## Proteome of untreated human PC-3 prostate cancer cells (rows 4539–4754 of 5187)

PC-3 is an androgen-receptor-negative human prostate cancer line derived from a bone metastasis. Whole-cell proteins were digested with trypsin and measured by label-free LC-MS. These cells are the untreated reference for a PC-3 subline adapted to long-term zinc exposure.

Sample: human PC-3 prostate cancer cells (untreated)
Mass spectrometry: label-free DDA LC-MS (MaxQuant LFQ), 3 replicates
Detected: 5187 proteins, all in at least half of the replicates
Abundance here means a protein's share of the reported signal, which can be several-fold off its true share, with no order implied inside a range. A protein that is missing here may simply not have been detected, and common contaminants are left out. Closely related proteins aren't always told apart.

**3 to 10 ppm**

| gene | protein name |
| --- | --- |
| ABL1 | Tyrosine-protein kinase ABL1 |
| ACAD10 | Acyl-CoA dehydrogenase family member 10 |
| ACBD6 | Acyl-CoA-binding domain-containing protein 6 |
| ADGRG6 | Adhesion G-protein coupled receptor G6 |
| ALG11 | GDP-Man:Man(3)GlcNAc(2)-PP-Dol alpha-1,2-mannosyltransferase |
| ANAPC2 | Anaphase-promoting complex subunit 2 |
| ANAPC4 | Anaphase-promoting complex subunit 4 |
| ANO6 | Anoctamin-6 |
| ARHGAP31 | Rho GTPase-activating protein 31 |
| ARHGEF11 | Rho guanine nucleotide exchange factor 11 |
| ARSA | Arylsulfatase A |
| AS3MT | Arsenite methyltransferase |
| AZGP1 | Zinc-alpha-2-glycoprotein |
| BCL10 | B-cell lymphoma/leukemia 10 |
| BCL9L | B-cell CLL/lymphoma 9-like protein |
| BLOC1S1 | Biogenesis of lysosome-related organelles complex 1 subunit 1 |
| BLOC1S4 | Biogenesis of lysosome-related organelles complex 1 subunit 4 |
| BNC1 | Zinc finger protein basonuclin-1 |
| BNIP3L | BCL2/adenovirus E1B 19 kDa protein-interacting protein 3-like |
| BORCS6 | BLOC-1-related complex subunit 6 |
| BRD7 | Bromodomain-containing protein 7 |
| BSDC1 | BSD domain-containing protein 1 |
| C1orf122 | Uncharacterized protein C1orf122 |
| CANT1 | Soluble calcium-activated nucleotidase 1 |
| CC2D1B | Coiled-coil and C2 domain-containing protein 1B |
| CCNH | Cyclin-H |
| CD81 | CD81 antigen |
| CDC42EP1 | Cdc42 effector protein 1 |
| CDKAL1 | Threonylcarbamoyladenosine tRNA methylthiotransferase |
| CENPB | Major centromere autoantigen B |
| CFAP36 | Cilia- and flagella-associated protein 36 |
| CHTF18 | Chromosome transmission fidelity protein 18 homolog |
| CMIP | C-Maf-inducing protein |
| COMMD3 | COMM domain-containing protein 3 |
| CREG1 | Protein CREG1 |
| CRYBG1 | Beta/gamma crystallin domain-containing protein 1 |
| CRYL1 | Lambda-crystallin homolog |
| CTSL | Procathepsin L |
| CUL9 | Cullin-9 |
| CYP4X1 | Cytochrome P450 4X1 |
| CYTH1/CYTH2/CYTH3 | Cytohesin-1 |
| DCAF11 | DDB1- and CUL4-associated factor 11 |
| DCBLD2 | Discoidin, CUB and LCCL domain-containing protein 2 |
| DCTN6 | Dynactin subunit 6 |
| DDX60 | Probable ATP-dependent RNA helicase DDX60 |
| DEF6 | Differentially expressed in FDCP 6 homolog |
| DENND3 | DENN domain-containing protein 3 |
| DGUOK | Deoxyguanosine kinase, mitochondrial |
| DHRS3 | Short-chain dehydrogenase/reductase 3 |
| DHTKD1 | 2-oxoadipate dehydrogenase complex component E1 |
| DHX37 | Probable ATP-dependent RNA helicase DHX37 |
| DNAJC21 | DnaJ homolog subfamily C member 21 |
| DOCK4 | Dedicator of cytokinesis protein 4 |
| DSN1 | Kinetochore-associated protein DSN1 homolog |
| DYNLL1 | Dynein light chain 1, cytoplasmic |
| EARS2 | Nondiscriminating glutamyl-tRNA synthetase EARS2, mitochondrial |
| EHMT2 | Histone-lysine N-methyltransferase EHMT2 |
| EIF4ENIF1 | Eukaryotic translation initiation factor 4E transporter |
| ELP4 | Elongator complex protein 4 |
| EMC6 | ER membrane protein complex subunit 6 |
| FANCM | Fanconi anemia group M protein |
| FCHO2 | F-BAR domain only protein 2 |
| FRY | Protein furry homolog |
| FSTL1 | Follistatin-related protein 1 |
| FTSJ1 | tRNA (cytidine(32)/guanosine(34)-2'-O)-methyltransferase |
| GDPD1 | Lysophospholipase D GDPD1 |
| GEMIN6 | Gem-associated protein 6 |
| GINS3 | DNA replication complex GINS protein PSF3 |
| GK | Glycerol kinase |
| GORASP1 | Golgi reassembly-stacking protein 1 |
| GPALPP1 | GPALPP motifs-containing protein 1 |
| GTF2A2/ANKRD11 | Transcription initiation factor IIA subunit 2 |
| H1-4 | Histone H1.4 |
| HDDC3 | Guanosine-3',5'-bis(diphosphate) 3'-pyrophosphohydrolase MESH1 |
| HEMK2 | Methyltransferase HEMK2 |
| HFM1 | Probable ATP-dependent DNA helicase HFM1 |
| HID1 | Protein HID1 |
| HOOK1 | Protein Hook homolog 1 |
| HOXB13 | Homeobox protein Hox-B13 |
| HPF1 | Histone PARylation factor 1 |
| HSP90AA4P | Putative heat shock protein HSP 90-alpha A4 |
| IFT74 | Intraflagellar transport protein 74 homolog |
| IL1B | Interleukin-1 beta |
| INPP4B | Inositol polyphosphate 4-phosphatase type II |
| INTS8 | Integrator complex subunit 8 |
| IQSEC2 | IQ motif and SEC7 domain-containing protein 2 |
| ITGB5 | Integrin beta-5 |
| KATNB1 | Katanin p80 WD40 repeat-containing subunit B1 |
| KIF1A | Kinesin-like protein KIF1A |
| KIFAP3 | Kinesin-associated protein 3 |
| LMF1 | Lipase maturation factor 1 |
| LPGAT1 | Acyl-CoA:lysophosphatidylglycerol acyltransferase 1 |
| LSM7 | U6 snRNA-associated Sm-like protein LSm7 |
| LSR | Lipolysis-stimulated lipoprotein receptor |
| MALT1 | Mucosa-associated lymphoid tissue lymphoma translocation protein 1 |
| MANBA | Beta-mannosidase |
| MAPKAP1 | Target of rapamycin complex 2 subunit MAPKAP1 |
| MAPRE2 | Microtubule-associated protein RP/EB family member 2 |
| MAZ | Myc-associated zinc finger protein |
| MED25 | Mediator of RNA polymerase II transcription subunit 25 |
| MED27 | Mediator of RNA polymerase II transcription subunit 27 |
| MED30 | Mediator of RNA polymerase II transcription subunit 30 |
| METTL14 | N(6)-adenosine-methyltransferase non-catalytic subunit METTL14 |
| MFGE8 | Lactadherin |
| MICAL3 | [F-actin]-monooxygenase MICAL3 |
| MINDY3 | Ubiquitin carboxyl-terminal hydrolase MINDY-3 |
| MMAA | Methylmalonic aciduria type A protein, mitochondrial |
| MMS22L | Protein MMS22-like |
| MPLKIP | M-phase-specific PLK1-interacting protein |
| MPP1 | 55 kDa erythrocyte membrane protein |
| MRPL54 | Large ribosomal subunit protein mL54 |
| MTERF3 | Transcription termination factor 3, mitochondrial |
| MTHFS | 5-formyltetrahydrofolate cyclo-ligase |
| MYCBP2 | E3 ubiquitin-protein ligase MYCBP2 |
| NAA40 | N-alpha-acetyltransferase 40 |
| NAGA | Alpha-N-acetylgalactosaminidase |
| NBEAL1 | Neurobeachin-like protein 1 |
| NCAM2 | Neural cell adhesion molecule 2 |
| NECAP1 | Adaptin ear-binding coat-associated protein 1 |
| NFATC2 | Nuclear factor of activated T-cells, cytoplasmic 2 |
| NFATC2IP | NFATC2-interacting protein |
| NKTR | NK-tumor recognition protein |
| NMRAL1 | NmrA-like family domain-containing protein 1 |
| NR2C2AP | Nuclear receptor 2C2-associated protein |
| NRF1 | Nuclear respiratory factor 1 |
| OASL | 2'-5'-oligoadenylate synthase-like protein |
| OMA1 | Metalloendopeptidase OMA1, mitochondrial |
| OTULINL | Inactive ubiquitin thioesterase OTULINL |
| PACC1 | Proton-activated chloride channel |
| PAN2 | PAN2-PAN3 deadenylation complex catalytic subunit PAN2 |
| PARL | Presenilin-associated rhomboid-like protein, mitochondrial |
| PATZ1 | POZ-, AT hook-, and zinc finger-containing protein 1 |
| PDZD8 | PDZ domain-containing protein 8 |
| PHF23 | PHD finger protein 23 |
| PISD | Phosphatidylserine decarboxylase proenzyme, mitochondrial |
| PLPP1 | Phospholipid phosphatase 1 |
| POLG | DNA polymerase subunit gamma-1 |
| POLG2 | DNA polymerase subunit gamma-2 |
| POMK | Protein O-mannose kinase |
| PQBP1 | Polyglutamine-binding protein 1 |
| PRIM1 | DNA primase small subunit |
| PROSER2 | Proline and serine-rich protein 2 |
| PRXL2B | Prostamide/prostaglandin F synthase |
| PTGR3 | Prostaglandin reductase 3 |
| PTRH1 | Peptidyl-tRNA hydrolase |
| PXMP4 | Peroxisomal membrane protein 4 |
| PYCARD | Apoptosis-associated speck-like protein containing a CARD |
| RACGAP1 | Rac GTPase-activating protein 1 |
| RALGPS2 | Ras-specific guanine nucleotide-releasing factor RalGPS2 |
| RICTOR | Rapamycin-insensitive companion of mTOR |
| RIOK2 | Serine/threonine-protein kinase RIO2 |
| RMND1 | Required for meiotic nuclear division protein 1 homolog |
| RMND5A | E3 ubiquitin-protein transferase RMND5A |
| RNASET2 | Ribonuclease T2 |
| RND3 | Rho-related GTP-binding protein RhoE |
| RNF14 | E3 ubiquitin-protein ligase RNF14 |
| RPAP2 | Putative RNA polymerase II subunit B1 CTD phosphatase RPAP2 |
| RPS10-NUDT3 | Small ribosomal subunit protein eS10 |
| RRP36/ING2 | Ribosomal RNA processing protein 36 homolog |
| RTF2 | Replication termination factor 2 |
| RTL8A | Retrotransposon Gag-like protein 8A |
| SBNO1 | Protein strawberry notch homolog 1 |
| SCGN | Secretagogin |
| SCYL3 | Protein-associating with the carboxyl-terminal domain of ezrin |
| SEC14L2 | SEC14-like protein 2 |
| SLC25A33/SLC25A36 | Solute carrier family 25 member 33 |
| SLC4A2 | Anion exchange protein 2 |
| SLC67A1 | Solute carrier family 67 member A1 |
| SLC7A11 | Cystine/glutamate transporter |
| SMPD1 | Sphingomyelin phosphodiesterase |
| SPC25 | Kinetochore protein Spc25 |
| SPG21 | Maspardin |
| SRCAP | Helicase SRCAP |
| SREK1 | Splicing regulatory glutamine/lysine-rich protein 1 |
| SRGAP1 | SLIT-ROBO Rho GTPase-activating protein 1 |
| SSU72 | RNA polymerase II subunit A C-terminal domain phosphatase SSU72 |
| SUGP1 | SURP and G-patch domain-containing protein 1 |
| TAF6L | TAF6-like RNA polymerase II p300/CBP-associated factor-associated factor 65 kDa subunit 6L |
| TBP/TBPL2 | TATA-box-binding protein |
| TBXAS1 | Thromboxane-A synthase |
| TDP1 | Tyrosyl-DNA phosphodiesterase 1 |
| TDP2 | Tyrosyl-DNA phosphodiesterase 2 |
| THEM4 | Acyl-coenzyme A thioesterase THEM4 |
| TMBIM6 | Bax inhibitor 1 |
| TMED8 | Protein TMED8 |
| TMEM68 | DGAT1/2-independent enzyme synthesizing storage lipids |
| TNFRSF10B | Tumor necrosis factor receptor superfamily member 10B |
| TOR2A | Torsin-2A |
| TPX2 | Targeting protein for Xklp2 |
| TRIM59 | Tripartite motif-containing protein 59 |
| TRMT2A | tRNA (uracil-5-)-methyltransferase homolog A |
| TRPT1 | tRNA 2'-phosphotransferase 1 |
| TSC2 | Tuberin |
| TSC22D4 | TSC22 domain family protein 4 |
| TTC33 | Tetratricopeptide repeat protein 33 |
| TTC39C | Tetratricopeptide repeat protein 39C |
| TTC5 | Tetratricopeptide repeat protein 5 |
| UBASH3B | Ubiquitin-associated and SH3 domain-containing protein B |
| UNC119B | Protein unc-119 homolog B |
| UNC93B1 | Protein unc-93 homolog B1 |
| UNK | RING finger protein unkempt homolog |
| URB2 | Unhealthy ribosome biogenesis protein 2 homolog |
| USP40 | Ubiquitin carboxyl-terminal hydrolase 40 |
| USP54 | Ubiquitin carboxyl-terminal hydrolase 54 |
| UXS1 | UDP-glucuronic acid decarboxylase 1 |
| VANGL1 | Vang-like protein 1 |
| VHL | von Hippel-Lindau disease tumor suppressor |
| VPS37A | Vacuolar protein sorting-associated protein 37A |
| VRK3 | Serine/threonine-protein kinase VRK3 |
| XRCC4 | DNA repair protein XRCC4 |
| YOD1 | Ubiquitin thioesterase OTU1 |
| ZC3H7A | Zinc finger CCCH domain-containing protein 7A |
| ZFYVE16 | Zinc finger FYVE domain-containing protein 16 |
| ZNF22 | Zinc finger protein 22 |
| ZNF281 | Zinc finger protein 281 |
| ZNF451 | E3 SUMO-protein ligase ZNF451 |